## Protein content of wild-type Pseudomonas fluorescens 2P24 cells at early stationary phase [1-181 of 2174]

Pseudomonas fluorescens 2P24 is a root-colonising, plant growth-promoting bacterium used in biocontrol, partly because it makes the antibiotic mupirocin under quorum-sensing control. Whole cells of the wild-type strain were grown in King's B medium, harvested at early stationary phase, lysed and digested for label-free proteomics.

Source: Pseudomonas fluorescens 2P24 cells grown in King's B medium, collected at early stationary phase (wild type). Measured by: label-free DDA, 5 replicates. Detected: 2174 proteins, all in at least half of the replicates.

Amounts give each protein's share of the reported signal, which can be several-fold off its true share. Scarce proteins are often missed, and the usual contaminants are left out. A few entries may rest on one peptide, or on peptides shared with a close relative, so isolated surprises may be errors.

| Gene or accession | Description | Share (%) |
| --- | --- | --- |
| 2735119134 | Genome1_05387 tuf2 translation elongation factor 1A (EF-1A/EF-Tu) | 5.5 |
| 2735119116 | Genome1_05369 translation elongation factor TU | 2.2 |
| 2735119117 | Genome1_05370 translation elongation factor TU | 1.9 |
| 2735119118 | Genome1_05371 translation elongation factor TU | 1.7 |
| 2735119121 | Genome1_05374 rpsG SSU ribosomal protein S7P | 1.6 |
| 2735115589 | Genome1_01842 OmpA-OmpF porin OOP family | 1.5 |
| 2735114904 | Genome1_01157 rpsB SSU ribosomal protein S2P | 1.4 |
| 2735114317 | Genome1_00569 aceE1 pyruvate dehydrogenase E1 component | 1.4 |
| 2735119101 | Genome1_05354 rplE LSU ribosomal protein L5P | 1.3 |
| 2735118312 | Genome1_04565 groL chaperonin GroEL | 1.2 |
| 2735119094 | Genome1_05347 rplO LSU ribosomal protein L15P | 1.2 |
| 2735119090 | Genome1_05343 rpsD SSU ribosomal protein S4P | 1.2 |
| 2735119719 | Genome1_05972 atpA F-type H+-transporting ATPase subunit alpha | 1.1 |
| 2735119717 | Genome1_05970 atpD F-type H+-transporting ATPase subunit beta | 1.1 |
| 2735118612 | Genome1_04865 rpsI SSU ribosomal protein S9P | 1.1 |
| 2735119126 | Genome1_05379 rpoB DNA-directed RNA polymerase subunit beta | 0.99 |
| 2735119125 | Genome1_05378 DNA-directed RNA polymerase subunit beta' | 0.99 |
| 2735114306 | Genome1_00558 putA L-proline dehydrogenase /delta-1-pyrroline-5-carboxylate dehydrogenase | 0.95 |
| 2735118397 | Genome1_04650 imipenem/basic amino acid-specific outer membrane pore | 0.87 |
| 2735119106 | Genome1_05359 rplP LSU ribosomal protein L16P | 0.86 |
| 2735116365 | Genome1_02618 glutamate dehydrogenase (NAD) | 0.83 |
| 2735115815 | Genome1_02068 tig trigger factor | 0.78 |
| 2735119130 | Genome1_05383 rplK LSU ribosomal protein L11P | 0.76 |
| 2735118333 | Genome1_04586 peroxiredoxin (alkyl hydroperoxide reductase subunit C) | 0.74 |
| 2735119098 | Genome1_05351 rplF LSU ribosomal protein L6P | 0.71 |
| 2735119097 | Genome1_05350 rplR LSU ribosomal protein L18P | 0.7 |
| 2735116297 | Genome1_02550 acnB aconitase | 0.69 |
| 2735115500 | Genome1_01753 oprI Protein of unknown function (DUF3359) | 0.67 |
| 2735119129 | Genome1_05382 ribosomal protein L1 | 0.66 |
| 2735119092 | Genome1_05345 rpsM SSU ribosomal protein S13P | 0.66 |
| 2735119099 | Genome1_05352 rpsH SSU ribosomal protein S8P | 0.61 |
| 2735119089 | Genome1_05342 rpoA DNA-directed RNA polymerase subunit alpha | 0.6 |
| 2735114188 | Genome1_00440 hutU urocanate hydratase | 0.6 |
| 2735114644 | Genome1_00897 rpsO SSU ribosomal protein S15P | 0.59 |
| 2735119128 | Genome1_05381 rplJ LSU ribosomal protein L10P | 0.58 |
| 2735119112 | Genome1_05365 Ribosomal protein L4/L1 family protein | 0.57 |
| 2735119091 | Genome1_05344 rpsK SSU ribosomal protein S11P | 0.56 |
| 2735118026 | Genome1_04279 sucC succinyl-CoA synthetase (ADP-forming) beta subunit | 0.52 |
| 2735118028 | Genome1_04281 sucB 2-oxoglutarate dehydrogenase E2 component | 0.51 |
| 2735118613 | Genome1_04866 rplM LSU ribosomal protein L13P | 0.5 |
| 2735114393 | Genome1_00645 rplI LSU ribosomal protein L9P | 0.46 |
| 2735115456 | Genome1_01709 rpsA SSU ribosomal protein S1P | 0.46 |
| 2735118871 | Genome1_05124 glyA2 serine hydroxymethyltransferase | 0.46 |
| 2735114624 | Genome1_00877 dnaK molecular chaperone DnaK | 0.44 |
| 2735119107 | Genome1_05360 rpsC SSU ribosomal protein S3P | 0.44 |
| 2735118027 | Genome1_04280 lpdG dihydrolipoamide dehydrogenase | 0.43 |
| 2735114835 | Genome1_01088 rplS LSU ribosomal protein L19P | 0.42 |
| 2735117608 | Genome1_03861 rplT LSU ribosomal protein L20P | 0.41 |
| 2735119195 | Genome1_05448 rpsU SSU ribosomal protein S21P | 0.37 |
| 2735118389 | Genome1_04642 aspS aspartate--tRNA(Asn) ligase | 0.37 |
| 2735114235 | Genome1_00487 tme malate dehydrogenase (oxaloacetate-decarboxylating)(NADP+) | 0.37 |
| 2735119103 | Genome1_05356 rplN LSU ribosomal protein L14P | 0.37 |
| 2735118029 | Genome1_04282 sucA 2-oxoglutarate dehydrogenase E1 component | 0.36 |
| 2735118538 | Genome1_04791 aapJ amino acid ABC transporter substrate-binding protein PAAT family | 0.36 |
| 2735119102 | Genome1_05355 rplX LSU ribosomal protein L24P | 0.34 |
| 2735114645 | Genome1_00898 pnp polyribonucleotide nucleotidyltransferase | 0.33 |
| 2735118379 | Genome1_04632 pal peptidoglycan-associated lipoprotein | 0.33 |
| 2735115510 | Genome1_01763 efp translation elongation factor P (EF-P) | 0.32 |
| 2735113873 | Genome1_00125 oadA pyruvate carboxylase subunit B | 0.31 |
| 2735119641 | Genome1_05894 tssC type VI secretion system protein ImpC | 0.31 |
| 2735115365 | Genome1_01618 flagellin | 0.31 |
| 2735116194 | Genome1_02447 ilvE branched chain amino acid aminotransferase apoenzyme | 0.31 |
| 2735119088 | Genome1_05341 rplQ LSU ribosomal protein L17P | 0.3 |
| 2735119111 | Genome1_05364 rplW LSU ribosomal protein L23P | 0.29 |
| 2735119124 | Genome1_05377 hypothetical protein | 0.29 |
| 2735119100 | Genome1_05353 rpsN SSU ribosomal protein S14P | 0.29 |
| 2735114794 | Genome1_01047 ndk nucleoside diphosphate kinase | 0.28 |
| 2735114316 | Genome1_00568 pyruvate dehydrogenase E2 component (dihydrolipoamide acetyltransferase) | 0.28 |
| 2735118252 | Genome1_04505 argD acetylornithine aminotransferase apoenzyme /succinylornithine aminotransferase apoenzyme | 0.28 |
| 2735117539 | Genome1_03792 isocitrate dehydrogenase | 0.28 |
| 2735119119 | Genome1_05372 translation elongation factor EF-G | 0.27 |
| 2735118852 | Genome1_05105 rplU LSU ribosomal protein L21P | 0.27 |
| 2735119122 | Genome1_05375 SSU ribosomal protein S12P | 0.27 |
| 2735119120 | Genome1_05373 translation elongation factor EF-G | 0.24 |
| 2735114875 | Genome1_01128 adk Adenylate kinase | 0.24 |
| 2735118509 | Genome1_04762 purL phosphoribosylformylglycinamidine synthase | 0.24 |
| 2735118025 | Genome1_04278 sucD succinyl-CoA synthetase (ADP-forming) alpha subunit | 0.24 |
| 2735117944 | Genome1_04197 RNAse E | 0.24 |
| 2735114628 | Genome1_00881 carB carbamoyl-phosphate synthase large subunit | 0.23 |
| 2735118018 | Genome1_04271 htpG molecular chaperone HtpG | 0.23 |
| 2735114905 | Genome1_01158 tsf translation elongation factor Ts (EF-Ts) | 0.23 |
| 2735117613 | Genome1_03866 cspA2 cold-shock DNA-binding protein family | 0.23 |
| 2735119096 | Genome1_05349 rpsE SSU ribosomal protein S5P | 0.23 |
| 2735119115 | Genome1_05368 rpsJ SSU ribosomal protein S10P | 0.22 |
| 2735115699 | Genome1_01952 gap-2 glyceraldehyde 3-phosphate dehydrogenase | 0.21 |
| 2735115582 | Genome1_01835 ppsA phosphoenolpyruvate synthase | 0.21 |
| 2735118519 | Genome1_04772 pepA aminopeptidase A. Metallo peptidase. MEROPS family M17 | 0.2 |
| 2735119114 | Genome1_05367 rplC LSU ribosomal protein L3P | 0.2 |
| 2735114676 | Genome1_00929 outer membrane porin OprD family | 0.2 |
| 2735117376 | Genome1_03629 Isoleucyl-tRNA synthetase | 0.2 |
| 2735118364 | Genome1_04617 tapB cold-shock DNA-binding protein family | 0.2 |
| 2735116310 | Genome1_02563 fabI Enoyl-[acyl-carrier-protein] reductase | 0.2 |
| 2735115060 | Genome1_01313 argF ornithine carbamoyltransferase | 0.2 |
| 2735118200 | Genome1_04453 nrdA ribonucleoside-diphosphate reductase alpha chain | 0.19 |
| 2735118348 | Genome1_04601 homodimeric glycerol 3-phosphate dehydrogenase (quinone) | 0.19 |
| 2735118031 | Genome1_04284 sdhA succinate dehydrogenase subunit A | 0.19 |
| 2735114198 | Genome1_00450 hutH histidine ammonia-lyase | 0.19 |
| 2735119255 | Genome1_05508 glyA2 serine hydroxymethyltransferase | 0.18 |
| 2735115005 | Genome1_01258 capB cold-shock DNA-binding protein family | 0.18 |
| 2735115450 | Genome1_01703 gyrA DNA gyrase subunit A | 0.18 |
| 2735114169 | Genome1_00421 glnA-1 L-glutamine synthetase | 0.18 |
| 2735119104 | Genome1_05357 rpsQ SSU ribosomal protein S17P | 0.18 |
| 2735119521 | Genome1_05774 trxA thioredoxin | 0.18 |
| 2735118361 | Genome1_04614 gcvP1 glycine dehydrogenase (decarboxylating) alpha subunit /glycine dehydrogenase (decarboxylating) beta subunit | 0.18 |
| 2735115354 | Genome1_01607 phhB pterin-4-alpha-carbinolamine dehydratase | 0.18 |
| 2735119095 | Genome1_05348 rpmD LSU ribosomal protein L30P | 0.18 |
| 2735118929 | Genome1_05182 UDP-N-acetyl-D-glucosamine dehydrogenase | 0.18 |
| 2735114641 | Genome1_00894 infB bacterial translation initiation factor 2 (bIF-2) | 0.18 |
| 2735115118 | Genome1_01371 icmP putative iron-regulated protein | 0.17 |
| 2735117742 | Genome1_03995 aromatic-amino-acid transaminase | 0.17 |
| 2735114700 | Genome1_00953 mreB rod shape-determining protein MreB | 0.17 |
| 2735117554 | Genome1_03807 nuoG NADH dehydrogenase subunit G | 0.17 |
| 2735118034 | Genome1_04287 gltA citrate synthase | 0.17 |
| 2735119648 | Genome1_05901 clpV type VI secretion system protein VasG | 0.17 |
| 2735118917 | Genome1_05170 asparagine synthase (glutamine-hydrolysing) | 0.16 |
| 2735114587 | Genome1_00839 pyruvate dehydrogenase E1 component | 0.16 |
| 2735114924 | Genome1_01177 eno enolase | 0.16 |
| 2735114865 | Genome1_01118 lysS lysyl-tRNA synthetase class II | 0.16 |
| 2735114184 | Genome1_00436 formimidoylglutamate deiminase | 0.16 |
| 2735117606 | Genome1_03859 pheT phenylalanyl-tRNA synthetase beta subunit | 0.16 |
| 2735118702 | Genome1_04955 mqo malate dehydrogenase (quinone) | 0.15 |
| 2735114635 | Genome1_00888 phosphoglucosamine mutase | 0.15 |
| 2735117170 | Genome1_03423 amino acid adenylation domain-containing protein | 0.15 |
| 2735119716 | Genome1_05969 atpC ATP synthase F1 subcomplex epsilon subunit | 0.15 |
| 2735119197 | Genome1_05450 rpoD RNA polymerase sigma 70 subunit RpoD | 0.15 |
| 2735119642 | Genome1_05895 hcp type VI secretion system secreted protein Hcp | 0.15 |
| 2735119721 | Genome1_05974 atpF ATP synthase F0 subcomplex B subunit | 0.15 |
| 2735118414 | Genome1_04667 mvaT H-NS family protein MvaT | 0.14 |
| 2735118380 | Genome1_04633 tolB TolB protein | 0.14 |
| 2735113900 | Genome1_00152 aspA aspartate ammonia-lyase | 0.14 |
| 2735118030 | Genome1_04283 sdhB succinate dehydrogenase subunit B | 0.14 |
| 2735114481 | Genome1_00733 accB biotin carboxyl carrier protein | 0.14 |
| 2735114832 | Genome1_01085 rpsP SSU ribosomal protein S16P | 0.14 |
| 2735115662 | Genome1_01915 cytochrome c oxidase cbb3-type subunit 3 | 0.14 |
| 2735114480 | Genome1_00732 accC-1 biotin carboxylase /acetyl-CoA carboxylase carboxyltransferase subunit alpha | 0.14 |
| 2735115061 | Genome1_01314 arcA arginine deiminase | 0.14 |
| 2735115667 | Genome1_01920 cytochrome c oxidase cbb3-type subunit III | 0.14 |
| 2735119611 | Genome1_05864 endoribonuclease L-PSP | 0.14 |
| 2735118611 | Genome1_04864 petA ubiquinol-cytochrome c reductase iron-sulfur subunit | 0.14 |
| 2735115071 | Genome1_01324 glyceraldehyde-3-phosphate dehydrogenase (NAD+) | 0.14 |
| 2735115451 | Genome1_01704 serC phosphoserine aminotransferase apoenzyme | 0.14 |
| 2735114172 | Genome1_00424 GTP-binding protein TypA/BipA | 0.14 |
| 2735114473 | Genome1_00725 purH IMP cyclohydrolase /phosphoribosylaminoimidazolecarboxamide formyltransferase | 0.14 |
| 2735117611 | Genome1_03864 thrS threonyl-tRNA synthetase | 0.14 |
| 2735118928 | Genome1_05181 UDP-N-acetyl-2-amino-2-deoxyglucuronate dehydrogenase | 0.14 |
| 2735117935 | Genome1_04188 fabG 3-oxoacyl-[acyl-carrier-protein] reductase | 0.13 |
| 2735114116 | Genome1_00368 outer membrane porin OprD family | 0.13 |
| 2735115353 | Genome1_01606 aromatic amino acid aminotransferase apoenzyme | 0.13 |
| 2735118535 | Genome1_04788 glnQ amino acid ABC transporter ATP-binding protein PAAT family | 0.13 |
| 2735114056 | Genome1_00308 serA D-3-phosphoglycerate dehydrogenase | 0.13 |
| 2735115520 | Genome1_01773 deaD ATP-dependent RNA helicase DeaD | 0.13 |
| 2735118522 | Genome1_04775 valS valyl-tRNA synthetase | 0.13 |
| 2735114811 | Genome1_01064 guaB inosine-5'-monophosphate dehydrogenase | 0.13 |
| 2735118868 | Genome1_05121 ATP-binding cassette protein ChvD family | 0.13 |
| 2735114307 | Genome1_00559 putP sodium/proline symporter | 0.13 |
| 2735118731 | Genome1_04984 rplY LSU ribosomal protein L25P | 0.13 |
| 2735114089 | Genome1_00341 pckA phosphoenolpyruvate carboxykinase (ATP) | 0.13 |
| 2735114640 | Genome1_00893 nusA NusA antitermination factor | 0.12 |
| 2735118012 | Genome1_04265 fabA 3-hydroxydecanoyl-[acyl-carrier-protein] dehydratase | 0.12 |
| 2735116784 | Genome1_03037 fadB1x short chain enoyl-CoA hydratase | 0.12 |
| 2735119046 | Genome1_05299 ribH 6 7-dimethyl-8-ribityllumazine synthase | 0.12 |
| 2735117169 | Genome1_03422 non-ribosomal peptide synthase domain TIGR01720/amino acid adenylation domain-containing protein | 0.12 |
| 2735119520 | Genome1_05773 rho transcription termination factor Rho | 0.12 |
| 2735114913 | Genome1_01166 periplasmic chaperone for outer membrane proteins Skp | 0.12 |
| 2735115817 | Genome1_02070 clpX ATP-dependent Clp protease ATP-binding subunit ClpX | 0.12 |
| 2735118609 | Genome1_04862 ubiquinol-cytochrome c reductase cytochrome c1 subunit | 0.12 |
| 2735118426 | Genome1_04679 pyruvate kinase | 0.12 |
| 2735118242 | Genome1_04495 lysC aspartate kinase | 0.12 |
| 2735117537 | Genome1_03790 icd isocitrate dehydrogenase (NADP) | 0.11 |
| 2735118774 | Genome1_05027 ilvC ketol-acid reductoisomerase | 0.11 |
| 2735119314 | Genome1_05567 pgk phosphoglycerate kinase | 0.11 |
| 2735119471 | Genome1_05724 putrescine transport system substrate-binding protein | 0.11 |
| 2735117714 | Genome1_03967 purF amidophosphoribosyltransferase | 0.11 |
| 2735118730 | Genome1_04983 prs ribose-phosphate pyrophosphokinase | 0.11 |
| 2735114897 | Genome1_01150 dapD 2 3 4 5-tetrahydropyridine-2-carboxylate N-succinyltransferase | 0.11 |
| 2735115072 | Genome1_01325 edd 6-phosphogluconate dehydratase | 0.11 |
| 2735118962 | Genome1_05215 leuS leucyl-tRNA synthetase | 0.11 |
| 2735114161 | Genome1_00413 secB protein translocase subunit secB | 0.11 |
| 2735118249 | Genome1_04502 astD succinylglutamic semialdehyde dehydrogenase | 0.11 |
| 2735119109 | Genome1_05362 rpsS SSU ribosomal protein S19P | 0.11 |
| 2735118363 | Genome1_04616 aminomethyltransferase | 0.11 |

The most abundant proteins are the translation machinery: several elongation factor Tu copies and many small- and large-subunit ribosomal proteins, with RNA polymerase subunits, GroEL, DnaK and trigger factor close behind. Outer-membrane proteins (the OmpA/OprF-family porin, the OprD-type imipenem/basic amino acid channel, and the lipoprotein OprI) rank high, as expected for a Gram-negative envelope. Pyruvate dehydrogenase, aconitase, 2-oxoglutarate dehydrogenase and succinyl-CoA synthetase point to active central carbon metabolism, and high proline dehydrogenase PutA, glutamate dehydrogenase and urocanate hydratase fit growth on the peptone-rich medium. Values are each protein's share of the total signal in the sample, not absolute amounts.